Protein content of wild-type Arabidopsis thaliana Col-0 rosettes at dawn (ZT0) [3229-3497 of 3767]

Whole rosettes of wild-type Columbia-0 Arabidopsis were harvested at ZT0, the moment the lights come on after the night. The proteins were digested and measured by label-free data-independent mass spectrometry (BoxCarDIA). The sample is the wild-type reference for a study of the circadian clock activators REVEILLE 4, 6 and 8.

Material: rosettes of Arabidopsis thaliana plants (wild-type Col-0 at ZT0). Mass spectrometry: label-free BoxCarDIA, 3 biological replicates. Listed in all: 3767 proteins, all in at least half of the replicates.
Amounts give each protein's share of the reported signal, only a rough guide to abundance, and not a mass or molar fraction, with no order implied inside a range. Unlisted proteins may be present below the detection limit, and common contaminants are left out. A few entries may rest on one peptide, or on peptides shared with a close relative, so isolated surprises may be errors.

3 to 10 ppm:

| id | protein |
| --- | --- |
| ABA2 | Xanthoxin dehydrogenase |
| ABCF5 | ABC transporter F family member 5 |
| AGD9 | Probable ADP-ribosylation factor GTPase-activating protein AGD9 |
| AT1G08220 | ATPase complex subunit |
| At1g64760 | Glucan endo-1,3-beta-glucosidase 8 |
| AT1G77930 | Chaperone DnaJ-domain superfamily protein |
| At2g33180 | (thale cress) hypothetical protein |
| At2g34970 | Trimeric LpxA-like enzyme |
| At3g01520 | Universal stress protein A-like protein |
| At3g02420 | dihydroflavonol 4-reductase/flavanone protein |
| AT3G07810 | RNA-binding (RRM/RBD/RNP motifs) family protein |
| AT3G26085 | CAAX amino terminal protease family protein |
| AT3G60810 | DUF1499 family protein |
| At3g62370 | heme binding protein |
| At4g11860 | FAM63A-like protein (DUF544) |
| At4g25290 | DNA photolyase |
| AT4G32590 | 2Fe-2S ferredoxin-like superfamily protein |
| At5g16150 | Plastidic glucose transporter 4 |
| At5g17000 | Zinc-binding dehydrogenase family protein |
| AT5G44000 | Glutathione S-transferase family protein |
| At5g44320 | Eukaryotic translation initiation factor 3 subunit 7 (eIF-3) |
| At5g53650 | ABC transporter A family protein |
| AT5G60460 | Preprotein translocase Sec%2C Sec61-beta subunit protein |
| BCE2 | Lipoamide acyltransferase component of branched-chain alpha-keto acid dehydrogenase complex, mitochondrial |
| CAND1 | Cullin-associated NEDD8-dissociated protein 1 |
| CML12 | Calmodulin-like protein 12 |
| CML27 | Probable calcium-binding protein CML27 |
| COG7 | Conserved oligomeric Golgi complex subunit 7 |
| COQ3 | Ubiquinone biosynthesis O-methyltransferase, mitochondrial |
| CRWN1 | Protein CROWDED NUCLEI 1 |
| CRWN4/BCAT5 | Protein CROWDED NUCLEI 4 |
| CSP2 | Cold shock protein 2 |
| DDB1A | DNA damage-binding protein 1a |
| DEX1 | Protein DEFECTIVE IN EXINE FORMATION 1 |
| ENODL9 | Early nodulin-like protein 9 |
| FATA | Oleoyl-acyl carrier protein thioesterase 1, chloroplastic |
| FLA4 | Fasciclin-like arabinogalactan protein 4 |
| FLN2 | Fructokinase-like 2, chloroplastic |
| G6PD6 | Glucose-6-phosphate 1-dehydrogenase 6, cytoplasmic |
| GBF1 | G-box-binding factor 1 |
| GC6 | Golgin candidate 6 |
| GOS12 | Golgi SNAP receptor complex member 1-2 |
| GTL1 | Trihelix transcription factor GTL1 |
| KCS19 | 3-ketoacyl-CoA synthase 19 |
| KCS8 | 3-ketoacyl-CoA synthase 8 |
| LDOX | Leucoanthocyanidin dioxygenase |
| LESV | Protein LIKE EARLY STARVATION, chloroplastic |
| MEBL | Membrane protein of ER body-like protein |
| MNS3 | Mannosyl-oligosaccharide 1,2-alpha-mannosidase MNS3 |
| MPC4 | Mitochondrial pyruvate carrier 4 |
| NUP98A | Nuclear pore complex protein NUP98A |
| PATROL1 | Protein unc-13 homolog |
| PDAT1 | Phospholipid:diacylglycerol acyltransferase 1 |
| PGDH2 | D-3-phosphoglycerate dehydrogenase 2, chloroplastic |
| PNSB4 | Photosynthetic NDH subunit of subcomplex B 4, chloroplastic |
| PRA1B2 | PRA1 family protein B2 |
| PSD3 | Phosphatidylserine decarboxylase proenzyme 3 |
| PTI13 | PTI1-like tyrosine-protein kinase 3 |
| RABA1D | Ras-related protein RABA1d |
| RBL19 | Rhomboid-like protein 19 |
| RD22 | BURP domain protein RD22 |
| SAC9 | Probable phosphoinositide phosphatase SAC9 |
| SKP1A | SKP1-like protein 1A |
| SS3 | Starch synthase 3, chloroplastic/amyloplastic |
| SYP52 | Syntaxin-52 |
| TOM7-1 | Mitochondrial import receptor subunit TOM7-1 |
| TPLATE | Protein TPLATE |
| UKL1 | Uridine/cytidine kinase UKL1, chloroplastic |
| VPS35C | Vacuolar protein sorting-associated protein 35C |
| VSR1 | Vacuolar-sorting receptor 1 |

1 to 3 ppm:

| id | protein |
| --- | --- |
| ABC1 | Protein ABC transporter 1, mitochondrial |
| ADT2 | Arogenate dehydratase/prephenate dehydratase 2, chloroplastic |
| AGD6 | Probable ADP-ribosylation factor GTPase-activating protein AGD6 |
| AHL10 | AT-hook motif nuclear-localized protein 10 |
| AIG2A | Protein AIG2 A |
| AIR9 | 187-kDa microtubule-associated protein AIR9 |
| ALA11 | Probable phospholipid-transporting ATPase 11 |
| AMT1-1 | Ammonium transporter 1 member 1 |
| APP1 | Aminopeptidase P1 |
| APY2 | Apyrase 2 |
| ARID3 | AT-rich interactive domain-containing protein 3 |
| AT1G02890 | AAA-type ATPase family protein |
| At1g04800 | glycine-rich protein |
| At1g07360 | Zinc finger CCCH domain-containing protein 4 |
| AT1G16810 | 7-dehydrocholesterol reductase-like protein |
| AT1G19140.1 | ubiquinone biosynthesis COQ9-like protein |
| At1g20970 | calponin-like domain protein |
| At1g25375 | Metallo-hydrolase/oxidoreductase superfamily protein |
| At1g27900 | Probable pre-mRNA-splicing factor ATP-dependent RNA helicase DEAH4 |
| AT1G29350 | RNA polymerase II degradation factor-like protein (DUF1296) |
| At1g29530 | At1g29530 |
| At1g44835 | YbaK/aminoacyl-tRNA synthetase-associated domain-containing protein |
| At1g48170 | proteasome assembly chaperone |
| At1g48570 | zinc finger (Ran-binding) family protein |
| At1g48950 | C3HC zinc finger-like protein |
| At1g49140 | NADH dehydrogenase [ubiquinone] 1 beta subcomplex subunit 10-A |
| At1g53645 | hydroxyproline-rich glycoprotein family protein |
| At1g55090 | Glutamine-dependent NAD(+) synthetase |
| AT1G56000 | FAD/NAD(P)-binding oxidoreductase family protein |
| AT1G63830 | PLAC8 family protein |
| AT1G64430 | Pentatricopeptide repeat (PPR) superfamily protein |
| At1g65230 | transmembrane protein%2C putative (DUF2358) |
| At1g66130 | NAD(P)-binding Rossmann-fold superfamily protein |
| AT1G70100 | neurofilament heavy protein |
| AT1G78150 | N-lysine methyltransferase |
| At2g02050 | NADH dehydrogenase [ubiquinone] 1 beta subcomplex subunit 7 |
| At2g16460 | coiled-coil 90B-like protein (DUF1640) |
| At2g18330 | AAA-type ATPase family protein |
| At2g20820 | Expressed protein |
| AT2G20940 | transmembrane protein%2C putative (DUF1279) |
| At2g25800 | elongation factor Ts (DUF810) |
| At2g33845 | Nucleic acid-binding%2C OB-fold-like protein |
| AT2G34310 | Uncharacterized protein |
| At2g36835 | (thale cress) hypothetical protein |
| AT2G37680 | glucose-induced degradation-like protein |
| At2g42710 | Ribosomal protein L1p/L10e family |
| AT3G01980 | NAD(P)-binding Rossmann-fold superfamily protein |
| AT3G05000.1 | Transport protein particle (TRAPP) component |
| AT3G07030 | Alba DNA/RNA-binding protein |
| At3g07680 | Transmembrane emp24 domain-containing protein p24beta2 |
| AT3G08600.1 | transmembrane protein%2C putative (DUF1191) |
| At3g10130 | Heme-binding-like protein At3g10130, chloroplastic |
| AT3G10840 | alpha/beta-Hydrolases superfamily protein |
| At3g12010 | C18orf8 |
| AT3G15410 | Leucine-rich repeat (LRR) family protein |
| AT3G16660 | Pollen Ole e 1 allergen and extensin family protein |
| At3g18390 | CRS1 / YhbY (CRM) domain-containing protein |
| At3g22520 | spindle assembly abnormal protein |
| AT3G23900 | RNA recognition motif (RRM)-containing protein |
| AT3G24200.1 | FAD/NAD(P)-binding oxidoreductase family protein |
| At3g46220 | E3 UFM1-protein ligase 1 homolog |
| AT3G50370 | Uncharacterized protein |
| At3g60440 | Phosphoglycerate mutase family protein |
| At4g01700 | Chitinase family protein |
| AT4G10970 | ribosome maturation factor |
| At4g13500 | transmembrane protein |
| At4g15770 | RNA binding protein |
| AT4G21660 | proline-rich spliceosome-associated (PSP) family protein |
| At4g27720.1 | Major facilitator superfamily protein |
| At4g33400 | Vacuolar import/degradation%2C Vid27-related protein |
| AT4G39420 | spatacsin carboxy-terminus protein |
| AT4G40050 | signal transducer%2C putative (DUF3550/UPF0682) |
| At5g02740 | Ribosomal protein S24e family protein |
| At5g03370 | acylphosphatase family |
| At5g03460 | transmembrane protein |
| AT5G03660 | transcriptional activator (DUF662) |
| At5g04600 | RNA-binding (RRM/RBD/RNP motifs) family protein |
| At5g09995 | transmembrane protein |
| At5g13560 | structural maintenance of chromosomes protein |
| At5g14790 | ARM repeat superfamily protein |
| At5g16730 | WEB family protein At5g16730, chloroplastic |
| At5g18200 | ADP-glucose phosphorylase |
| AT5G18420 | CCR4-NOT transcription complex subunit |
| AT5G20160 | Ribosomal protein L7Ae/L30e/S12e/Gadd45 family protein |
| AT5G27990 | Pre-rRNA-processing protein TSR2%2C conserved region |
| At5g52960 | tRNA dimethylallyltransferase |
| At5g57370 | U4/U6.U5 small nuclear ribonucleoprotein |
| At5g58110 | chaperone binding / ATPase activator |
| At5g59540 | 1-aminocyclopropane-1-carboxylate oxidase homolog 12 |
| AT5G64130 | cAMP-regulated phosphoprotein 19-related protein |
| AT5G66200.1 | armadillo repeat only 2 |
| At5g66590 | CAP (Cysteine-rich secretory proteins%2C Antigen 5%2C and Pathogenesis-related 1 protein) superfamily protein |
| AT5G66860.1 | Ribosomal protein L25/Gln-tRNA synthetase%2C anti-codon-binding domain-containing protein |
| BIG | Auxin transport protein BIG |
| BON2 | Protein BONZAI 2 |
| CALS1/CALS2 | Callose synthase 1 |
| CAMTA5 | Calmodulin-binding transcription activator 5 |
| CESA1 | Cellulose synthase A catalytic subunit 1 [UDP-forming] |
| CID4 | Polyadenylate-binding protein-interacting protein 4 |
| CINV2 | Alkaline/neutral invertase CINV2 |
| CKL3 | Casein kinase 1-like protein 3 |
| CLC2 | Clathrin light chain 2 |
| CLPP2 | ATP-dependent Clp protease proteolytic subunit 2, mitochondrial |
| CML24 | Calcium-binding protein CML24 |
| COG2 | Conserved oligomeric Golgi complex subunit 2 |
| CPA | N-carbamoylputrescine amidase |
| CRF5 | Ethylene-responsive transcription factor CRF5 |
| CURT1D | Protein CURVATURE THYLAKOID 1D, chloroplastic |
| CWINV1 | Beta-fructofuranosidase, insoluble isoenzyme CWINV1 |
| DLD | D-lactate dehydrogenase [cytochrome], mitochondrial |
| DRP3A | Dynamin-related protein 3A |
| EXA1 | Protein ESSENTIAL FOR POTEXVIRUS ACCUMULATION 1 |
| EXO70A1 | Exocyst complex component EXO70A1 |
| FMOGS-OX3 | Flavin-containing monooxygenase FMO GS-OX3 |
| FTSH3 | ATP-dependent zinc metalloprotease FTSH 3, mitochondrial |
| FTSHI1 | Probable inactive ATP-dependent zinc metalloprotease FTSHI 1, chloroplastic |
| GAMMACA3 | Gamma carbonic anhydrase 3, mitochondrial |
| GFA2 | Chaperone protein dnaJ GFA2, mitochondrial |
| GRV2 | DnaJ homolog subfamily C GRV2 |
| HMGA | HMG-Y-related protein A |
| HOZ | Non-canonical heme oxygenase HOZ, chloroplastic |
| HSBP | Heat shock factor-binding protein |
| IF3-4 | Translation initiation factor IF3-4, chloroplastic |
| KOC1 | Protein KINASE OF THE OUTER CHLOROPLAST MEMBRANE 1 |
| KTI12 | Protein KTI12 homolog |
| LOX1 | Linoleate 9S-lipoxygenase 1 |
| LPR2 | Multicopper oxidase LPR2 |
| LTPG5 | Non-specific lipid transfer protein GPI-anchored 5 |
| MAPDA | N6-mAMP deaminase |
| MEMB11 | Membrin-11 |
| Mge2 | GrpE protein homolog 2, mitochondrial |
| MOCS3 | Adenylyltransferase and sulfurtransferase MOCS3 |
| MOR1 | Protein MOR1 |
| MOS4 | Pre-mRNA-splicing factor SPF27 homolog |
| MSRB5 | Peptide methionine sulfoxide reductase B5 |
| MTN1 | 5'-methylthioadenosine nucleosidase |
| NAI2 | TSA1-like protein |
| NCER2 | Neutral ceramidase 2 |
| ndhO | NAD(P)H-quinone oxidoreductase subunit O, chloroplastic |
| NFD3 | Small ribosomal subunit protein uS11m |
| NIFU5/NIFU4 | NifU-like protein 5, mitochondrial |
| NPSN13 | Novel plant SNARE 13 |
| OEP61 | Outer envelope protein 61 |
| PA200 | Proteasome activator subunit 4 |
| PABN1 | Polyadenylate-binding protein 1 |
| PABN2 | Polyadenylate-binding protein 2 |
| PAM71-HL | Protein PAM71-homolog, chloroplastic |
| PDF2.3 | Defensin-like protein 1 |
| PER47 | Peroxidase 47 |
| PERK1 | Proline-rich receptor-like protein kinase PERK1 |
| PEX14 | Peroxisomal membrane protein PEX14 |
| PILS3 | Protein PIN-LIKES 3 |
| PIN7 | Auxin efflux carrier component 7 |
| PME51 | Probable pectinesterase/pectinesterase inhibitor 51 |
| PPCS1 | Phosphopantothenate--cysteine ligase 1 |
| PPR4 | Pentatricopeptide repeat-containing protein At5g04810, chloroplastic |
| PTEN2A | Phosphatidylinositol 3,4,5-trisphosphate 3-phosphatase and protein-tyrosine-phosphatase PTEN2A |
| PUX2 | Plant UBX domain-containing protein 2 |
| QUA2 | Probable pectin methyltransferase QUA2 |
| RABG3D | Ras-related protein RABG3d |
| RBP45A | Polyadenylate-binding protein RBP45A |
| RER1B | Protein RER1B |
| RH20 | DEAD-box ATP-dependent RNA helicase 20 |
| RIN4 | RPM1-interacting protein 4 |
| RNP1 | Heterogeneous nuclear ribonucleoprotein 1 |
| RPL29B | Large ribosomal subunit protein eL29y |
| RPN3B | 26S proteasome non-ATPase regulatory subunit 3 homolog B |
| SBT1.2 | Subtilisin-like protease SBT1.2 |
| SBT4.14 | Subtilisin-like protease SBT4.14 |
| SCAMP3 | Secretory carrier-associated membrane protein 3 |
| SCPL25 | Serine carboxypeptidase-like 25 |
| SCPL45 | Serine carboxypeptidase-like 45 |
| SEC5A | Exocyst complex component SEC5A |
| SKP1B | SKP1-like protein 1B |
| SMC3 | Structural maintenance of chromosomes protein 3 |
| SMG7 | Nonsense-mediated mRNA decay factor SMG7 |
| SP1L3 | Protein SPIRAL1-like 3 |
| SPR1 | Protein SPIRAL1 |
| SRF6 | Protein STRUBBELIG-RECEPTOR FAMILY 6 |
| SSL12 | Protein STRICTOSIDINE SYNTHASE-LIKE 12 |
| STY13 | Serine/threonine-protein kinase STY13 |
| SYP32 | Syntaxin-32 |
| SYP51 | Syntaxin-51 |
| TATB | Sec-independent protein translocase protein TATB, chloroplastic |
| THO2 | THO complex subunit 2 |
| TIM10 | Mitochondrial import inner membrane translocase subunit TIM10 |
| TIM22-3 | Mitochondrial import inner membrane translocase subunit TIM22-3 |
| TOM2A | Tobamovirus multiplication protein 2A |
| TON1B | Protein TONNEAU 1b |
| TRS120 | Trafficking protein particle complex II-specific subunit 120 homolog |
| UBP14 | Ubiquitin carboxyl-terminal hydrolase 14 |
| UXT3 | UDP-xylose transporter 3 |
| VCR | Varicose-related protein |
| VPS9A | Vacuolar protein sorting-associated protein 9A |
| WDL4 | Protein WVD2-like 4 |
| WDL5 | Protein WVD2-like 5 |
| WEB1 | Protein WEAK CHLOROPLAST MOVEMENT UNDER BLUE LIGHT 1 |
| YBEY | Endoribonuclease YBEY, chloroplastic |
| ZHD1 | Zinc-finger homeodomain protein 1 |